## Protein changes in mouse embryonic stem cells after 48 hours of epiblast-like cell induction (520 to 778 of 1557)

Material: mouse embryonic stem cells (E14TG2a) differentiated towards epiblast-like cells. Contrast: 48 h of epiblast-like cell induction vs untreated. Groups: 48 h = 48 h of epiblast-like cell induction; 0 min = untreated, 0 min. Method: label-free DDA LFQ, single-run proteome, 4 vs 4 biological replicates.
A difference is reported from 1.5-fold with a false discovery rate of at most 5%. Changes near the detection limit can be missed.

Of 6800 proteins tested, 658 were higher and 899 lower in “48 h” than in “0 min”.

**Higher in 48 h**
- Crcp (DNA-directed RNA polymerase III subunit RPC9); 2.3×
- Galk1 (Galactokinase); 2.3×
- Lgr4 (Leucine-rich repeat-containing G-protein coupled receptor 4); 2.3×
- Cep76 (Centrosomal protein of 76 kDa); 2.3×
- Dusp9 (Dual specificity protein phosphatase); 2.3×
- Stim1 (Stromal interaction molecule 1); 2.3×
- Mettl13 (eEF1A lysine and N-terminal methyltransferase); 2.3×
- Mcts2 (Malignant T-cell-amplified sequence 2); 2.3×
- Twnk (Twinkle mtDNA helicase); 2.3×
- Sik3 (Serine/threonine-protein kinase SIK3); 2.3×
- Dohh (Deoxyhypusine hydroxylase); 2.3×
- Hmgcs1 (Hydroxymethylglutaryl-CoA synthase, cytoplasmic); 2.3×
- Fam32a (Protein FAM32A); 2.2×
- Hells (Lymphocyte-specific helicase); 2.2×
- Ldha (L-lactate dehydrogenase A chain); 2.2×
- Specc1l (Cytospin-A); 2.2×
- Gk5 (Glycerol kinase 5); 2.2×
- Rab34 (Ras-related protein Rab-34); 2.2×
- Aagab (Alpha- and gamma-adaptin-binding protein p34); 2.2×
- Cks1b (Cyclin-dependent kinases regulatory subunit 1); 2.2×
- Ston2 (Stonin-2); 2.2×
- Kpna2 (Importin subunit alpha-1); 2.2×
- Dclre1c (Protein artemis); 2.2×
- Aasdhppt (L-aminoadipate-semialdehyde dehydrogenase-phosphopantetheinyl transferase); 2.2×
- Akt3 (RAC-gamma serine/threonine-protein kinase); 2.2×
- Memo1 (Protein MEMO1); 2.2×
- Pclaf (PCNA-associated factor); 2.2×
- Pard6b (Partitioning defective 6 homolog beta); 2.1×
- Kif23 (Kinesin-like protein KIF23); 2.1×
- Bnip1 (Vesicle transport protein SEC20); 2.1×
- Zfp54 (Zinc finger protein 54); 2.1×
- Selenoh (Selenoprotein H); 2.1×
- Arhgap19 (Rho GTPase-activating protein 19); 2.1×
- Cox7a2 (Cytochrome c oxidase subunit 7A2, mitochondrial); 2.1×
- Brsk2 (Serine/threonine-protein kinase BRSK2); 2.1×
- Desi1 (Desumoylating isopeptidase 1); 2.1×
- Pias1 (E3 SUMO-protein ligase PIAS1); 2.1×
- Dis3l (DIS3-like exonuclease 1); 2.1×
- Uchl1 (Ubiquitin carboxyl-terminal hydrolase isozyme L1); 2.1×
- Ipo5 (Importin-5); 2.1×
- Fbxl18 (F-box and leucine-rich repeat protein 18); 2.1×
- Clk2 (Dual specificity protein kinase CLK2); 2.1×
- Gldc (Glycine dehydrogenase (decarboxylating), mitochondrial); 2.1×
- Tle4 (Transducin-like enhancer protein 4); 2×
- Pls1 (Plastin-1); 2×
- Abi2 (Abl interactor 2); 2×
- Hivep1 (Zinc finger protein 40); 2×
- Gne (Bifunctional UDP-N-acetylglucosamine 2-epimerase/N-acetylmannosamine kinase); 2×
- Rbms2 (RNA-binding motif, single-stranded-interacting protein 2); 2×
- Chpf (Chondroitin sulfate synthase 2); 2×
- Ska1 (SKA complex subunit 1); 2×
- Cep78 (Centrosomal protein of 78 kDa); 2×
- Tk1 (Thymidine kinase, cytosolic); 2×
- Pomp (Proteasome maturation protein); 2×
- D8Ertd738e (Leydig cell tumor 10 kDa protein homolog); 2×
- Stag2 (Cohesin subunit SA-2); 2×
- Naf1 (H/ACA ribonucleoprotein complex non-core subunit NAF1); 2×
- Rdh11 (Retinol dehydrogenase 11); 2×
- Polr3k (DNA-directed RNA polymerase III subunit RPC10); 2×
- Myh10 (Myosin-10); 2×
- Mpg (DNA-3-methyladenine glycosylase); 2×
- Hmgxb3 (HMG box domain containing 3); 2×
- Mapre2 (Microtubule-associated protein RP/EB family member 2); 2×
- Fam185a (Protein FAM185A); 2×
- Dph3 (Diphthamide biosynthesis protein 3); 2×
- Sumo3 (Small ubiquitin-related modifier); 2×
- Znf609 (Zinc finger protein 609); 2×
- Pask (PAS domain-containing serine/threonine-protein kinase); 2×
- Ptk7 (Inactive tyrosine-protein kinase 7); 2×
- Hmgcr (3-hydroxy-3-methylglutaryl-coenzyme A reductase); 2×
- Tia1 (Cytotoxic granule associated RNA binding protein TIA1); 2×
- Nap1l1 (Nucleosome assembly protein 1-like 1); 2×
- Elmo1 (Engulfment and cell motility protein 1); 2×
- Amfr (E3 ubiquitin-protein ligase AMFR); 2×
- Dhcr24 (Delta(24)-sterol reductase); 2×
- Dhps (Deoxyhypusine synthase); 2×
- Lpp (Lipoma-preferred partner homolog); 2×
- Aspm (Abnormal spindle-like microcephaly-associated protein homolog); 2×
- Notch3 (Neurogenic locus notch homolog protein 3); 2×
- Arrb2 (Beta-arrestin-2); 2×
- Tp53bp1 (TP53-binding protein 1); 2×
- Xpo7 (Exportin-7); 2×
- Bola1 (BolA-like protein 1); 1.9×
- Hikeshi (Protein Hikeshi); 1.9×
- Tars3 (Threonine--tRNA ligase 2, cytoplasmic); 1.9×
- Yap1 (Transcriptional coactivator YAP1); 1.9×
- Ntpcr (Cancer-related nucleoside-triphosphatase homolog); 1.9×
- Fem1b (Protein fem-1 homolog B); 1.9×
- Nudt9 (ADP-ribose pyrophosphatase, mitochondrial); 1.9×
- Srpk1 (SRSF protein kinase 1); 1.9×
- Actn4 (Alpha-actinin-4); 1.9×
- Srm (Spermidine synthase); 1.9×
- Ctps1 (CTP synthase 1); 1.9×
- Repin1 (DNA-binding protein REPIN1); 1.9×
- Eif1ad (Probable RNA-binding protein EIF1AD); 1.9×
- Fastkd5 (FAST kinase domain-containing protein 5, mitochondrial); 1.9×
- Kptn (KICSTOR complex protein kaptin); 1.9×
- Sqle (Squalene monooxygenase); 1.9×
- Mrtfa (Myocardin-related transcription factor A); 1.9×
- Ppp2r1b (Serine/threonine-protein phosphatase 2A 65 kDa regulatory subunit A beta isoform); 1.9×
- Plk1 (Serine/threonine-protein kinase PLK1); 1.9×
- Glipr2 (Golgi-associated plant pathogenesis-related protein 1); 1.9×
- Zfyve1 (Zinc finger FYVE domain-containing protein 1); 1.9×
- Ece2 (Endothelin-converting enzyme 2); 1.9×
- Mycbp (c-Myc-binding protein); 1.9×
- Telo2 (Telomere length regulation protein TEL2 homolog); 1.9×
- Abcf2 (ATP-binding cassette sub-family F member 2); 1.9×
- Ube2s (Ubiquitin-conjugating enzyme E2 S); 1.9×
- Akr1b8 (Aldose reductase-related protein 2); 1.9×
- Acot1 (Acyl-coenzyme A thioesterase 1); 1.9×
- Castor1 (Cytosolic arginine sensor for mTORC1 subunit 1); 1.9×
- Klhdc4 (Kelch domain-containing protein 4); 1.9×
- Sbno2 (Protein strawberry notch homolog 2); 1.9×
- Ggct (Gamma-glutamylcyclotransferase); 1.9×
- Maz (Myc-associated zinc finger protein); 1.9×
- Fbxl19 (F-box/LRR-repeat protein 19); 1.9×
- Jund (Transcription factor JunD); 1.9×
- Clk1 (Dual specificity protein kinase CLK1); 1.9×
- Zcchc7 (Zinc finger CCHC domain-containing protein 7); 1.9×
- Thop1 (Thimet oligopeptidase); 1.8×
- Ermp1 (Endoplasmic reticulum metallopeptidase 1); 1.8×
- Senp8 (Sentrin-specific protease 8); 1.8×
- Supt6h (Transcription elongation factor SPT6); 1.8×
- Txnrd1 (Thioredoxin reductase 1, cytoplasmic); 1.8×
- Dppa4 (Developmental pluripotency-associated protein 4); 1.8×
- Nherf1 (Na(+)/H(+) exchange regulatory cofactor NHE-RF1); 1.8×
- Pfkl (ATP-dependent 6-phosphofructokinase, liver type); 1.8×
- Tango6 (Transport and Golgi organization protein 6 homolog); 1.8×
- Plec (Plectin); 1.8×
- Mrm1 (rRNA methyltransferase 1, mitochondrial); 1.8×

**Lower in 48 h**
- Atp6ap1 (V-type proton ATPase subunit S1); 2.8×
- Tmem181a (Transmembrane protein 181A); 2.8×
- Aldoc (Fructose-bisphosphate aldolase C); 2.8×
- Mcu (Calcium uniporter protein, mitochondrial); 2.8×
- Tfcp2 (Alpha-globin transcription factor CP2); 2.8×
- Pdp2 ([Pyruvate dehydrogenase [acetyl-transferring]]-phosphatase 2, mitochondrial); 2.8×
- Git2 (GIT ArfGAP 2); 2.7×
- Cryzl1 (Quinone oxidoreductase-like protein 1); 2.7×
- Srd5a3 (Polyprenal reductase); 2.7×
- Rpp25 (Ribonuclease P protein subunit p25); 2.7×
- Kdm3b (Lysine-specific demethylase 3B); 2.7×
- Hacl1 (2-hydroxyacyl-CoA lyase 1); 2.7×
- Ist1 (IST1 homolog); 2.7×
- Dcun1d3 (DCN1-like protein 3); 2.7×
- Itpk1 (Inositol-tetrakisphosphate 1-kinase); 2.7×
- Aldh5a1 (Succinate-semialdehyde dehydrogenase, mitochondrial); 2.7×
- Fkbp15 (FK506-binding protein 15); 2.7×
- Npc1 (NPC intracellular cholesterol transporter 1); 2.7×
- Agk (Acylglycerol kinase, mitochondrial); 2.7×
- Creld1 (Protein disulfide isomerase Creld1); 2.7×
- Msantd3 (Myb/SANT-like DNA-binding domain-containing protein 3); 2.7×
- Lrba (Lipopolysaccharide-responsive and beige-like anchor protein); 2.7×
- Glmp (Glycosylated lysosomal membrane protein); 2.7×
- Zranb3 (DNA annealing helicase and endonuclease ZRANB3); 2.6×
- Tbc1d13 (TBC1 domain family member 13); 2.6×
- Eif4g3 (Eukaryotic translation initiation factor 4 gamma 3); 2.6×
- Sgo2a (Shugoshin 2A); 2.6×
- C130073F10Rik (RIKEN cDNA C130073F10 gene); 2.6×
- Zfp64 (Zinc finger protein 64); 2.6×
- Camk2b (Calcium/calmodulin-dependent protein kinase type II subunit beta); 2.6×
- Kyat3 (Kynurenine--oxoglutarate transaminase 3); 2.6×
- Mov10 (Putative helicase MOV-10); 2.6×
- Tmppe (Transmembrane protein with metallophosphoesterase domain); 2.6×
- Vim (Vimentin); 2.6×
- Pdia5 (Protein disulfide-isomerase A5); 2.6×
- Acadm (Medium-chain specific acyl-CoA dehydrogenase, mitochondrial); 2.6×
- Npl (N-acetylneuraminate lyase); 2.6×
- Asah1 (Acid ceramidase); 2.6×
- Septin8 (Septin-8); 2.6×
- Cryz (Quinone oxidoreductase); 2.6×
- Ocrl (Inositol polyphosphate 5-phosphatase OCRL); 2.6×
- Vps35l (VPS35 endosomal protein-sorting factor-like); 2.6×
- Amdhd2 (N-acetylglucosamine-6-phosphate deacetylase); 2.6×
- Ccdc61 (Centrosomal protein CCDC61); 2.6×
- Atg13 (Autophagy-related protein 13); 2.6×
- Fdxr (NADPH:adrenodoxin oxidoreductase, mitochondrial); 2.6×
- Hsdl1 (Inactive hydroxysteroid dehydrogenase-like protein 1); 2.6×
- Mlec (Malectin); 2.6×
- Cmas (N-acylneuraminate cytidylyltransferase); 2.6×
- Cltb (Clathrin light chain B); 2.6×
- Prep (Prolyl endopeptidase); 2.6×
- Lpcat3 (Lysophospholipid acyltransferase 5); 2.6×
- Upp1 (Uridine phosphorylase 1); 2.6×
- Fxyd6 (FXYD domain-containing ion transport regulator 6); 2.6×
- Siae (Sialate O-acetylesterase); 2.5×
- Diaph2 (Protein diaphanous homolog 2); 2.5×
- Acsl1 (Long-chain-fatty-acid--CoA ligase 1); 2.5×
- Casp7 (Caspase-7); 2.5×
- Arih2 (E3 ubiquitin-protein ligase ARIH2); 2.5×
- Snx6 (Sorting nexin-6); 2.5×
- Rnf213 (E3 ubiquitin-protein ligase RNF213); 2.5×
- Alg13 (UDP-N-acetylglucosamine transferase subunit ALG13); 2.5×
- Svil (Supervillin); 2.5×
- Asns (Asparagine synthetase [glutamine-hydrolyzing]); 2.5×
- Fcsk (L-fucose kinase); 2.5×
- Lactb2 (Endoribonuclease LACTB2); 2.5×
- Clybl (Citramalyl-CoA lyase, mitochondrial); 2.5×
- Lamp2 (Lysosome-associated membrane glycoprotein 2); 2.5×
- Ergic1 (Endoplasmic reticulum-Golgi intermediate compartment protein 1); 2.5×
- Nptn (Neuroplastin); 2.5×
- Hdhd5 (Haloacid dehalogenase-like hydrolase domain-containing 5); 2.5×
- Plscr1 (Phospholipid scramblase 1); 2.5×
- Fahd2a (Oxaloacetate tautomerase Fahd2a, mitochondrial); 2.5×
- Atp6ap2 (Renin receptor); 2.5×
- Atp1b1 (Sodium/potassium-transporting ATPase subunit beta-1); 2.5×
- Acss2 (Acetyl-coenzyme A synthetase, cytoplasmic); 2.5×
- Zmym3 (Zinc finger MYM-type protein 3); 2.5×
- Ptbp3 (Polypyrimidine tract-binding protein 3); 2.5×
- Ppox (Protoporphyrinogen oxidase); 2.4×
- Peak1 (Inactive tyrosine-protein kinase PEAK1); 2.4×
- Fn3krp (Ketosamine-3-kinase); 2.4×
- Tcstv2b (2 cell stage variable group member 2B); 2.4×
- Ndufb3 (NADH dehydrogenase [ubiquinone] 1 beta subcomplex subunit 3); 2.4×
- Crtap (Cartilage-associated protein); 2.4×
- Prxl2a (Peroxiredoxin-like 2A); 2.4×
- Ptms (Parathymosin); 2.4×
- P4ha1 (Prolyl 4-hydroxylase subunit alpha-1); 2.4×
- Ncoa6 (Nuclear receptor coactivator 6); 2.4×
- Dglucy (D-glutamate cyclase, mitochondrial); 2.4×
- Tle5 (TLE family member 5); 2.4×
- P3h1 (Prolyl 3-hydroxylase 1); 2.4×
- Cald1 (Caldesmon 1); 2.4×
- Rab38 (Ras-related protein Rab-38); 2.4×
- Csad (Cysteine sulfinic acid decarboxylase); 2.4×
- Klhl22 (Kelch-like protein 22); 2.4×
- Nipsnap3b (Protein NipSnap homolog 3B); 2.4×
- Septin9 (Septin-9); 2.4×
- Akt2 (RAC-beta serine/threonine-protein kinase); 2.4×
- Rnpep (Aminopeptidase B); 2.4×
- Snrnp35 (U11/U12 small nuclear ribonucleoprotein 35 kDa protein); 2.4×
- Tubb3 (Tubulin beta-3 chain); 2.4×
- Kdm4b (Lysine-specific demethylase 4B); 2.4×
- Tacc1 (Transforming acidic coiled-coil-containing protein 1); 2.4×
- Ing4 (Inhibitor of growth protein 4); 2.3×
- Man2b1 (Lysosomal alpha-mannosidase); 2.3×
- Ifitm3 (Interferon-induced transmembrane protein 3); 2.3×
- Actn1 (Alpha-actinin-1); 2.3×
- Eif2ak2 (Interferon-induced, double-stranded RNA-activated protein kinase); 2.3×
- Sod2 (Superoxide dismutase [Mn], mitochondrial); 2.3×
- Hmces (Abasic site processing protein HMCES); 2.3×
- Keap1 (Kelch-like ECH-associated protein 1); 2.3×
- Glrx (Glutaredoxin-1); 2.3×
- Acads (Short-chain specific acyl-CoA dehydrogenase, mitochondrial); 2.3×
- Mtss1 (Protein MTSS 1); 2.3×
- Vps26c (Vacuolar protein sorting-associated protein 26C); 2.3×
- B4galt1 (Beta-1,4-galactosyltransferase 1); 2.3×
- Lipe (Hormone-sensitive lipase); 2.3×
- Fuom (Fucose mutarotase); 2.3×
- Irf2bp2 (Interferon regulatory factor 2-binding protein 2); 2.3×
- Myo1e (Unconventional myosin-Ie); 2.3×
- Prrc2b (Proline-rich coiled-coil 2B); 2.3×
- Sri (Sorcin); 2.3×
- Nup62cl (Nucleoporin 62 C-terminal like); 2.3×
- Csrp1 (Cysteine and glycine-rich protein 1); 2.3×
- S100a11 (Protein S100-A11); 2.3×
- Hibadh (3-hydroxyisobutyrate dehydrogenase, mitochondrial); 2.3×
- Hmgn5 (High mobility group nucleosome-binding domain-containing protein 5); 2.3×
- Aspa (Aspartoacylase); 2.3×
- Adap1 (ArfGAP with dual PH domains 1); 2.3×